**Cavia porcellus GSTO1, Uncharacterized protein**

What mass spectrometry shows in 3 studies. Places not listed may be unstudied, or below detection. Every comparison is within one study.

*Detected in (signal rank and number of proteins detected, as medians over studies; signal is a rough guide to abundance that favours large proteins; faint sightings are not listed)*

- sclera [no. 340 of 6100 (1 study)]
- choroid [no. 750 of 6700 (1 study)]
- cochlea [no. 380 of 1300 (1 study)]
- retina [no. 2900 of 6600 (1 study)]

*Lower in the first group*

- left ventricle free wall of guinea pig hearts; aortic constriction plus isoproterenol heart failure vs sham control: 1.4-fold (n=4)